PC O-32:3

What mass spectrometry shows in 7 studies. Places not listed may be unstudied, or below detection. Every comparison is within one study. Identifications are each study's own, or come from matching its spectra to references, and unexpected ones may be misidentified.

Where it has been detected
- skeletal muscle (Danio rerio)  1 study
- blood plasma (Homo sapiens)  1 study
- small intestine (Mus musculus)  1 study
- brain (Mus musculus)  1 study
- blood serum (Mus musculus)  1 study
- liver (Mus musculus)  1 study
- lung (Mus musculus)  1 study
- mPDAC1 cells (Mus musculus)  1 study
- pancreatic cancer cells (Mus musculus)  1 study

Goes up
- alpha-eleostearic acid (50 uM, 24 h) vs vehicle, in RPMI — mouse pancreatic ductal adenocarcinoma mPDAC1 cells cultured in RPMI — 1300-fold (n=3)
- alpha-eleostearic acid (50 uM, 24 h) vs vehicle, in TIFM — mouse pancreatic ductal adenocarcinoma mPDAC1 cells cultured in tumor interstitial fluid medium (TIFM) — 87-fold (n=3)
- alpha-eleostearic acid (50 uM, 24 h) vs vehicle, in TIFM plus arginine — mouse pancreatic ductal adenocarcinoma mPDAC1 cells cultured in TIFM supplemented with arginine (1.149 mM) — 210-fold (n=3)
- tung oil-BSA vs fatty acid-free BSA, cells in RPMI — mouse mPDAC1 pancreatic cancer cells cultured in RPMI — 87-fold (n=3)
- tung oil-BSA vs fatty acid-free BSA, cells in TIFM — mouse mPDAC1 pancreatic cancer cells cultured in TIFM (tumor interstitial fluid medium) — 88-fold (n=3)
- lipid-depleted vs lipid-replete serum, in TIFM — KrasG12D; Trp53-null mouse pancreatic ductal adenocarcinoma cells (mPDAC1) cultured in TIFM — 3.8-fold (n=3)